Title: Alpha-amylase (LOC479922), Canis lupus

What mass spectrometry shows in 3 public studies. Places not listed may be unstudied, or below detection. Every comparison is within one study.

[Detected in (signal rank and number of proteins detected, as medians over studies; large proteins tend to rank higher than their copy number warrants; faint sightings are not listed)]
- cerebrospinal fluid: rank 390 of 1000 (1 study)
- mammary tumor: rank 1400 of 2000 (1 study)

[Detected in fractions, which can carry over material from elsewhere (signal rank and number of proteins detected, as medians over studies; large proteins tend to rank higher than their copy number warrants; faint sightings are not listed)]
- proximal colon, mucus: rank 250 of 3200 (1 study)
- cecum, mucus: rank 240 of 2700 (1 study)
- distal colon, mucus: rank 490 of 3600 (1 study)
- duodenum, mucus: rank 500 of 3300 (1 study)
- ileum, mucus: rank 900 of 3100 (1 study)

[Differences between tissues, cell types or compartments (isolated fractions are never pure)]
- SEC fraction 3 (EV-enriched) vs intact CSF — pooled cerebrospinal fluid from dogs — 6.5× lower (n=3)